== Rattus norvegicus Rpl23al1 – Large ribosomal subunit protein uL23 ==

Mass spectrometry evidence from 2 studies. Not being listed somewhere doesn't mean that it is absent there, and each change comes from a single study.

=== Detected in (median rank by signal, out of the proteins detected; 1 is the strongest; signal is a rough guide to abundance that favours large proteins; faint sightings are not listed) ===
• INS-1E cells [rank 120 of 10000 (1 study)]
• cerebral cortex [rank 600 of 3900 (1 study)]

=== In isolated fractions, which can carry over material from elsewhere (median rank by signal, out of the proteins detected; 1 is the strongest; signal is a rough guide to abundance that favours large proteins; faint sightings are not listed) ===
• INS-1E cells, nucleus [rank 48 of 9300 (1 study)]
• INS-1E cells, membranes [rank 60 of 9300 (1 study)]
• INS-1E cells, cytoplasm [rank 290 of 6800 (1 study)]

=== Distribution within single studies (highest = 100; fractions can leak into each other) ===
• fractions of INS-1E cells: nucleus 100, membranes 43, whole 27, cytoplasm 18

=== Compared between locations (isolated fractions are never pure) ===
• cytoplasm vs total lysate [Rattus norvegicus INS-1E cells]: 1.9-fold lower (n=3)
• nucleus vs total lysate [Rattus norvegicus INS-1E cells]: 3.5-fold higher (n=3)